Title: Cytochrome P450 3A13 (Cyp3a13), Mus musculus

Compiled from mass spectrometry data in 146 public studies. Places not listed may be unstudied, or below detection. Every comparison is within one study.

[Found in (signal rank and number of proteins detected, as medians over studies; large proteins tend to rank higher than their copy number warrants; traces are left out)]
* intestinal villus  #42 of 1000 (1 study)
* small intestine epithelium  #240 of 4200 (2 studies, 180 to 300)
* small intestine  #320 of 5200 (3 studies, 290 to 890)
* hepatocytes  #500 of 5300 (4 studies, 300 to 2000)
* intestinal epithelial cells  #610 of 7300 (1 study)
* intestine  #590 of 6000 (4 studies, 410 to 2000)
* colon epithelium (Mus musculus with Citrobacter rodentium)  #670 of 6300 (1 study)
* liver  #660 of 4800 (91 studies, middle half 490 to 850)
* gastric epithelial cells  #630 of 4400 (1 study)
* colon epithelial cells  #730 of 5800 (4 studies, 550 to 900)
* ileum  #650 of 3600 (2 studies, 570 to 720)
* jejunum  #760 of 4500 (4 studies, 250 to 1600)
* primary hepatocytes  #1000 of 4900 (2 studies, 510 to 1600)
* intestinal organoids  #1000 of 4600 (3 studies, 910 to 1600)
* cecum  #1000 of 4200 (1 study)
* pancreas  #1400 of 7400 (2 studies, 1200 to 1600)
* proximal colon  #1300 of 5900 (1 study)
* distal colon  #1300 of 6000 (1 study)
* ileum (Mus musculus with Schistosoma mansoni)  #690 of 1100 (1 study)
* intestinal smooth muscle  #670 of 960 (1 study)
* cornea  #750 of 1100 (1 study)
* nucleus pulposus  #1500 of 4300 (1 study)
* colon  #1700 of 6100 (6 studies, 1000 to 4200)
* muscle  #1400 of 3500 (1 study)
* fetal liver HSPCs  #1600 of 3800 (1 study)
* liver-recruited macrophages  #1900 of 4600 (1 study)
* intestinal crypts  #1800 of 3800 (2 studies, 870 to 2700)
* hepatoma cells  #3000 of 8600 (1 study)
* stomach  #3000 of 7700 (3 studies, 2100 to 3300)
* Paneth cells (Mus musculus with Salmonella enterica)  #2300 of 4600 (1 study)
* pancreatic cancer cells  #3100 of 7100 (1 study)
* Paneth cells  #2600 of 4600 (1 study)
* large intestine  #3700 of 7300 (1 study)
* paw skin  #3600 of 6900 (2 studies, 2900 to 4400)
* pancreatic cancer organoids  #3200 of 5100 (1 study)
* Hepa 1-6 cells  #4000 of 7800 (1 study)

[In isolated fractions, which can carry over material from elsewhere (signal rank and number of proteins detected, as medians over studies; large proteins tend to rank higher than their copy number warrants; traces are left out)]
* intestine, integral membranes  #34 of 1900 (1 study)
* intestinal organoids, mitochondria  #210 of 2700 (1 study)
* liver, cytoplasm  #430 of 6600 (1 study)
* primary hepatocytes, insoluble fraction  #300 of 2200 (1 study)
* liver, mitochondria  #400 of 2600 (2 studies, 250 to 560)
* liver, post-nuclear supernatant  #690 of 3800 (1 study)
* liver, extracellular matrix  #620 of 2800 (1 study)
* liver, membranes  #740 of 3500 (1 study)
* liver, nuclear extract  #1400 of 6500 (1 study)

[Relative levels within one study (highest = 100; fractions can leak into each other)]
* liver 100, kidney 7, brain 7
* intestinal villus 100, intestinal smooth muscle 6, intestinal crypt (Paneth cell-enriched) 3
* liver 100, kidney 9, brain 9
* small intestine 100, liver 52, stomach 25, large intestine 21

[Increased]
* cultured Kras-driven mouse cancer cells (PMXS vector control line) | 24 h starvation vs untreated | 1.6x (n=3)
* cecum of adult female C57BL/6J mice | germ-free vs conventional microbiota | 3.6x (n=7)
* EpCAM+ colonic epithelial cells sorted from distal colon of C57BL/6 mice | C. rodentium-attached vs non-attached cells, wild-type infection at 6 dpi | 1.9x (n=3)
* EpCAM+ colonic epithelial cells sorted from distal colon of C57BL/6 mice | C. rodentium-attached vs non-attached cells, CRM12 infection at 6 dpi | 1.6x (n=3)
* mouse small intestinal organoids grown in culture | hymeglusin vs untreated control | 3.4x (n=3)
* mini-gut organoids grown from mouse Lgr5+ intestinal stem cells in Matrigel | differentiated enterocyte-like state (Wnt inhibition with IWP-2) vs crypt-like state (Wnt stimulation with CHIR99021) | 13x (n=3)
* mini-gut organoids grown in Matrigel from mouse Lgr5+ intestinal stem cells | differentiated (Wnt inhibition, IWP-2) vs crypt-like (Wnt stimulation, CHIR99021) | 13x (n=3)
* small intestinal organoids from VillinCreER T2 Cdk8 flox/flox Cdk19 knockout mice | 4-OHT-induced Cdk8 deletion (Cdk8/19 knockout) vs ethanol vehicle | 1.6x (n=3)
* liver of BALB/c nude mice | SEKI melanoma xenograft cachexia vs tumour-free controls, females | 1.3x (n=2)
* liver of BALB/c nude mice | SEKI melanoma xenograft cachexia vs tumour-free controls, males | 1.4x (n=2)
* liver of mice | HPRT1 DsiRNA lipid nanoparticles vs no lipid nanoparticles, LDLR knockout | 2x (n=3)
* livers of adult female mice after 24 h fasting | hepatocyte Tsc1 knockout with RagA GTP vs wild type | 1.6x (n=4)
* liver of female Lal-/- (lysosomal acid lipase-deficient) mice | lanifibranor (30 mg/kg, 21 days) vs vehicle | 2x (n=4)
* liver of adult male CD2F1 mice | C26 tumour-bearing cachexia vs PBS control, both vehicle-treated | 3x (n=4)
* small intestinal crypts of young mice | dietary restriction vs ad libitum feeding | 1.8x (n=4)

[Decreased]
* EpCAM+ colonic epithelial cells sorted from distal colon of C57BL/6 mice | CRM12 C. rodentium-attached cells (6 dpi) vs uninfected | 1.3x (n=3)
* intestinal epithelial cells isolated from the colon of mice | wild-type Citrobacter rodentium infection vs uninfected | 1.6x (n=2)
* liver of LAP-tTA/tetO-MYC mice | MYC-driven hepatocellular carcinoma (MYC on) vs normal liver (MYC off) | 2.6x (n=9)
* liver of mice | liver-specific Lonp1 knockout vs wild type | 1.9x (n=3)
* liver of mice | long-acting glucagon analogue vs vehicle, chow diet | 1.7x (n=4)
* liver of mice | partial hepatectomy vs control | 1.8x (n=7)

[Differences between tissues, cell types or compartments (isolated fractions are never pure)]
* laser-capture microdissected regions of mouse small intestine | crypt region (Paneth cell-enriched) vs villi | 36x lower (n=3)
* Mus musculus nuclear extract | kidney vs liver, ZT4 | quantified only in Liver ZT4 (n=3)
* Mus musculus nuclear extract | kidney vs liver, ZT10 | quantified only in Liver ZT10 (n=3)
* Mus musculus | Lgr5-high cells vs Lgr5-low cells | 4.5x lower (n=12)
* Mus musculus | liver vs brain | 15x higher (n=2)
* Mus musculus | liver vs brain | 11x higher (n=2)
* Mus musculus membranes | lung vs liver | quantified only in Liver untreated (n=3)
* Mus musculus nuclear extract | lung vs liver, ZT7 | 19x lower (n=3)
* Mus musculus nuclear extract | lung vs liver, ZT10 | 15x lower (n=3)
* Mus musculus | epithelial cell-enriched fraction vs whole jejunum tissue | 2.3x higher (n=9)

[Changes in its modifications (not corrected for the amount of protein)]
* S501 phosphorylation (Q64464): liver of mice | long-acting glucagon analogue vs vehicle, chow diet | 1.8x lower (n=4)